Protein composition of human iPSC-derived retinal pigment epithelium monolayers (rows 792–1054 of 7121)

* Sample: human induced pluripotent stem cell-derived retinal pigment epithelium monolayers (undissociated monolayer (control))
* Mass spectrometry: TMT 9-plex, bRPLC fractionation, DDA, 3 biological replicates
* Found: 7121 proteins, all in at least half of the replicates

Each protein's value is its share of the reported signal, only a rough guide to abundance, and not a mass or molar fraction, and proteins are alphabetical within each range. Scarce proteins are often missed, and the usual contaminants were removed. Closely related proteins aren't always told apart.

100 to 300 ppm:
ABCB9 (ABC-type oligopeptide transporter ABCB9); ABCE1 (ATP-binding cassette sub-family E member 1); ABCF1 (ATP-binding cassette sub-family F member 1); ABR (Active breakpoint cluster region-related protein); ACAD9 (Complex I assembly factor ACAD9, mitochondrial); ACP2 (Lysosomal acid phosphatase); ACSF2 (Medium-chain acyl-CoA ligase ACSF2, mitochondrial); ACTR1A (Alpha-centractin); ADD1 (Alpha-adducin); ADSL (Adenylosuccinate lyase); AGL (Glycogen debranching enzyme); AGO1 (Protein argonaute-1); AHSA1 (Activator of 90 kDa heat shock protein ATPase homolog 1); AIMP1 (Aminoacyl tRNA synthase complex-interacting multifunctional protein 1); AKAP9 (A-kinase anchor protein 9); AKR1B1 (Aldo-keto reductase family 1 member B1); ALDH3A2 (Aldehyde dehydrogenase family 3 member A2); ANP32A (Acidic leucine-rich nuclear phosphoprotein 32 family member A); ANXA4 (Annexin A4); AP1B1 (AP-1 complex subunit beta-1); AP2M1 (AP-2 complex subunit mu); APRT (Adenine phosphoribosyltransferase); ARF4 (ADP-ribosylation factor 4); ARFGEF1 (Brefeldin A-inhibited guanine nucleotide-exchange protein 1); ARL1 (ADP-ribosylation factor-like protein 1); ARPC1A (Actin-related protein 2/3 complex subunit 1A); ARVCF (Splicing regulator ARVCF).
ATP1A3 (Sodium/potassium-transporting ATPase subunit alpha-3); ATP6V1E1 (V-type proton ATPase subunit E 1); BCLAF1 (Bcl-2-associated transcription factor 1); BLMH (Bleomycin hydrolase); BLVRB (Flavin reductase (NADPH)); BPNT1 (3'(2'),5'-bisphosphate nucleotidase 1); C11orf54 (Ester hydrolase C11orf54); C3 (Complement C3); CACYBP (Calcyclin-binding protein); CAP2 (Adenylyl cyclase-associated protein 2); CAPZA1 (F-actin-capping protein subunit alpha-1); CBX5 (Chromobox protein homolog 5); CCDC47 (PAT complex subunit CCDC47); CDC37 (Hsp90 co-chaperone Cdc37); CDC42 (Cell division control protein 42 homolog); CDC42BPB (Serine/threonine-protein kinase MRCK beta); CDH2 (Cadherin-2); CFL2 (Cofilin-2); CHCHD3 (MICOS complex subunit MIC19); CLASP2 (CLIP-associating protein 2); CLINT1 (Clathrin interactor 1); CLIP1 (CAP-Gly domain-containing linker protein 1); CNOT1 (CCR4-NOT transcription complex subunit 1); COL18A1 (Collagen alpha-1(XVIII) chain); COL8A2 (Collagen alpha-2(VIII) chain); COPG2 (Coatomer subunit gamma-2); COPS5 (COP9 signalosome complex subunit 5).
COPS6 (COP9 signalosome complex subunit 6); CPQ (Carboxypeptidase Q); CPSF6 (Cleavage and polyadenylation specificity factor subunit 6); CPXM2 (Inactive carboxypeptidase-like protein X2); CRAT (Carnitine O-acetyltransferase); CRELD1 (Protein disulfide isomerase CRELD1); CROCC (Rootletin); CRTAP (Cartilage-associated protein); CSTB (Cystatin-B); CTBS (Di-N-acetylchitobiase); CTNNB1 (Catenin beta-1); CUTA (Protein CutA); CXADR (Coxsackievirus and adenovirus receptor); CYB5R1 (NADH-cytochrome b5 reductase 1); DBN1 (Drebrin); DCTN2 (Dynactin subunit 2); DDAH2 (Putative hydrolase DDAH2); DECR1 (2,4-dienoyl-CoA reductase [(3E)-enoyl-CoA-producing], mitochondrial); DIAPH1 (Protein diaphanous homolog 1); DIAPH2 (Protein diaphanous homolog 2); DNAJA1 (DnaJ homolog subfamily A member 1); DNAJA2 (DnaJ homolog subfamily A member 2); DNAJC13 (DnaJ homolog subfamily C member 13); DOCK7 (Dedicator of cytokinesis protein 7); DPP3 (Dipeptidyl peptidase 3); DPYSL5 (Dihydropyrimidinase-related protein 5); DYNC1I2 (Cytoplasmic dynein 1 intermediate chain 2).
EIF1AX/EIF1AY (Eukaryotic translation initiation factor 1A, X-chromosomal); EIF3G (Eukaryotic translation initiation factor 3 subunit G); EIF3H (Eukaryotic translation initiation factor 3 subunit H); EIF4A2 (Eukaryotic initiation factor 4A-II); EIF5 (Eukaryotic translation initiation factor 5); EIF5A/EIF5AL1 (Eukaryotic translation initiation factor 5A-1); EPB41L2 (Band 4.1-like protein 2); ERC1 (ELKS/Rab6-interacting/CAST family member 1); ERH (Enhancer of rudimentary homolog); ERP44 (Endoplasmic reticulum resident protein 44); ETF1 (Eukaryotic peptide chain release factor subunit 1); ETFDH (Electron transfer flavoprotein-ubiquinone oxidoreductase, mitochondrial); FABP5 (Fatty acid-binding protein 5); FAM120A (Constitutive coactivator of PPAR-gamma-like protein 1); FAM162A (Protein FAM162A); FAM98B (Protein FAM98B); FBL (rRNA 2'-O-methyltransferase fibrillarin); FECH (Ferrochelatase, mitochondrial); FHL1 (Four and a half LIM domains protein 1); FLII (Protein flightless-1 homolog); FTH1 (Ferritin heavy chain); FYCO1 (FYVE and coiled-coil domain-containing protein 1); GALE (UDP-glucose 4-epimerase); GALM (Galactose mutarotase); GBE1 (1,4-alpha-glucan-branching enzyme); GFAP (Glial fibrillary acidic protein); GFP123.
GM2A (Ganglioside GM2 activator); GOT1 (Aspartate aminotransferase, cytoplasmic); GSS (Glutathione synthetase); GSTK1 (Glutathione S-transferase kappa 1); HGS (Hepatocyte growth factor-regulated tyrosine kinase substrate); HM13 (Signal peptide peptidase); HMGCL (Hydroxymethylglutaryl-CoA lyase, mitochondrial); HMOX2 (Heme oxygenase 2); HNRNPAB (Heterogeneous nuclear ribonucleoprotein A/B); HNRNPDL (Heterogeneous nuclear ribonucleoprotein D-like); HNRNPH2 (Heterogeneous nuclear ribonucleoprotein H2); HSPA4L (Heat shock 70 kDa protein 4L); IDH3B (Isocitrate dehydrogenase [NAD] subunit beta, mitochondrial); IDUA (Alpha-L-iduronidase); IMPDH2 (Inosine-5'-monophosphate dehydrogenase 2); INF2 (Inverted formin-2); IST1 (IST1 homolog); ITGB8 (Integrin beta-8); KIF1A (Kinesin-like protein KIF1A); KIF21A (Kinesin-like protein KIF21A); KYAT3 (Kynurenine--oxoglutarate transaminase 3); LARP1 (La-related protein 1); LIMA1 (LIM domain and actin-binding protein 1); LRBA (Lipopolysaccharide-responsive and beige-like anchor protein); LRPAP1 (Alpha-2-macroglobulin receptor-associated protein); LRRC47 (Leucine-rich repeat-containing protein 47); MAN2B2 (Epididymis-specific alpha-mannosidase).
MAPK1 (Mitogen-activated protein kinase 1); MFAP4 (Microfibril-associated glycoprotein 4); MOGS (Mannosyl-oligosaccharide glucosidase); MPDZ (Multiple PDZ domain protein); MPP2 (MAGUK p55 subfamily member 2); MSI2 (RNA-binding protein Musashi homolog 2); MTHFD1L (Monofunctional C1-tetrahydrofolate synthase, mitochondrial); MTOR (Serine/threonine-protein kinase mTOR); MTREX (Exosome RNA helicase MTR4); MXRA7 (Matrix-remodeling-associated protein 7); MYEF2 (Myelin expression factor 2); MYO18A (Unconventional myosin-XVIIIa); MYO1C (Unconventional myosin-Ic); MYO1E (Unconventional myosin-Ie); MYRIP (Rab effector MyRIP); NAA15 (N-alpha-acetyltransferase 15, NatA auxiliary subunit); NAP1L4 (Nucleosome assembly protein 1-like 4); NASP (Nuclear autoantigenic sperm protein); NAXE (NAD(P)H-hydrate epimerase); NCBP1 (Nuclear cap-binding protein subunit 1); NDUFA10 (NADH dehydrogenase [ubiquinone] 1 alpha subcomplex subunit 10, mitochondrial); NDUFV1 (NADH dehydrogenase [ubiquinone] flavoprotein 1, mitochondrial); NDUFV2 (NADH dehydrogenase [ubiquinone] flavoprotein 2, mitochondrial); NID2 (Nidogen-2); NOP58 (Nucleolar protein 58); NPLOC4 (Nuclear protein localization protein 4 homolog); NUDC (Nuclear migration protein nudC).
NUP214 (Nuclear pore complex protein Nup214); NXN (Nucleoredoxin); OAT (Ornithine aminotransferase, mitochondrial); OLA1 (Obg-like ATPase 1); PABPC1/PABPC3 (Polyadenylate-binding protein 1); PACSIN2 (Protein kinase C and casein kinase substrate in neurons protein 2); PADI2 (Protein-arginine deiminase type-2); PBXIP1 (Pre-B-cell leukemia transcription factor-interacting protein 1); PCCB (Propionyl-CoA carboxylase beta chain, mitochondrial); PDIA6 (Protein disulfide-isomerase A6); PFKFB2 (6-phosphofructo-2-kinase/fructose-2,6-bisphosphatase 2); PFN2 (Profilin-2); PIR (Pirin); PITPNB (Phosphatidylinositol transfer protein beta isoform); PLBD1 (Phospholipase B-like 1); PLOD1 (Procollagen-lysine,2-oxoglutarate 5-dioxygenase 1); PNPLA6 (Patatin-like phospholipase domain-containing protein 6); PNPT1 (Polyribonucleotide nucleotidyltransferase 1, mitochondrial); PPIF (Peptidyl-prolyl cis-trans isomerase F, mitochondrial); PPP1R12A (Protein phosphatase 1 regulatory subunit 12A); PPP5C (Serine/threonine-protein phosphatase 5); PPT1 (Palmitoyl-protein thioesterase 1); PRDX2 (Peroxiredoxin-2); PRMT1 (Protein arginine N-methyltransferase 1); PRPF40A (Pre-mRNA-processing factor 40 homolog A); PRPF6 (Pre-mRNA-processing factor 6); PSMA2 (Proteasome subunit alpha type-2).
PSMB1 (Proteasome subunit beta type-1); PSMB4 (Proteasome subunit beta type-4); PSMC6 (26S proteasome regulatory subunit 10B); PSMD13 (26S proteasome non-ATPase regulatory subunit 13); PSME1 (Proteasome activator complex subunit 1); PTK2B (Protein-tyrosine kinase 2-beta); PTN (Pleiotrophin); PTPN1 (Tyrosine-protein phosphatase non-receptor type 1); PTTG1IP (Pituitary tumor-transforming gene 1 protein-interacting protein); RAB18 (Ras-related protein Rab-18); RBBP9 (Serine hydrolase RBBP9); RECQL (ATP-dependent DNA helicase Q1); RNPEP (Aminopeptidase B); RPL10 (Large ribosomal subunit protein uL16); RPL11 (Large ribosomal subunit protein uL5); RPL17 (Large ribosomal subunit protein uL22); RPL21 (Large ribosomal subunit protein eL21); RPL23 (Large ribosomal subunit protein uL14); RPL28 (Large ribosomal subunit protein eL28); RPL8 (Large ribosomal subunit protein uL2); RPL9 (Large ribosomal subunit protein uL6); RPLP2 (Large ribosomal subunit protein P2); RPS10/RPS10P5 (Small ribosomal subunit protein eS10); RPS5 (Small ribosomal subunit protein uS7); RPS8 (Small ribosomal subunit protein eS8); RUFY1 (RUN and FYVE domain-containing protein 1); S100A10 (Protein S100-A10).
SACM1L (Phosphatidylinositol-3-phosphatase SAC1); SAFB (Scaffold attachment factor B1); SCCPDH (Saccharopine dehydrogenase-like oxidoreductase); SCRIB (Protein scribble homolog); SCRN1 (Secernin-1); SEC23IP (SEC23-interacting protein); SERPINB9 (Serpin B9); SF1 (Splicing factor 1); SHTN1 (Shootin-1); SIAE (Sialate O-acetylesterase); SKIC2 (Superkiller complex protein 2); SKIC8 (Superkiller complex protein 8); SLC25A24 (Mitochondrial adenyl nucleotide antiporter SLC25A24); SLC25A5 (ADP/ATP translocase 2); SMARCA5 (SWI/SNF-related matrix-associated actin-dependent regulator of chromatin subfamily A member 5); SMOC2 (SPARC-related modular calcium-binding protein 2); SNX1 (Sorting nexin-1); SNX2 (Sorting nexin-2); SNX6 (Sorting nexin-6); SORBS2 (Sorbin and SH3 domain-containing protein 2); SPCS2 (Signal peptidase complex subunit 2); SRPRA (Signal recognition particle receptor subunit alpha); SRSF3 (Serine/arginine-rich splicing factor 3); STAM (Signal transducing adapter molecule 1); STK24 (Serine/threonine-protein kinase 24); STX7 (Syntaxin-7); SUCLG1 (Succinate--CoA ligase [ADP/GDP-forming] subunit alpha, mitochondrial).
SULT1A1/SULT1A2 (Sulfotransferase 1A1); SUN2 (SUN domain-containing protein 2); SWAP70 (Switch-associated protein 70); SYNM (Synemin); TAGLN (Transgelin); TAGLN2 (Transgelin-2); TMED2 (Transmembrane emp24 domain-containing protein 2); TMED9 (Transmembrane emp24 domain-containing protein 9); TMPO (Lamina-associated polypeptide 2, isoform alpha); TPM1 (Tropomyosin alpha-1 chain); TSPAN10 (Tetraspanin-10); TXLNA (Alpha-taxilin); TXNL1 (Thioredoxin-like protein 1); U2AF2 (Splicing factor U2AF 65 kDa subunit); UBE2N/UBE2NL (Ubiquitin-conjugating enzyme E2 N); USP7 (Ubiquitin carboxyl-terminal hydrolase 7); VAPB (Vesicle-associated membrane protein-associated protein B/C); WDFY1 (WD repeat and FYVE domain-containing protein 1); YARS2 (Tyrosine--tRNA ligase, mitochondrial); YWHAH (14-3-3 protein eta).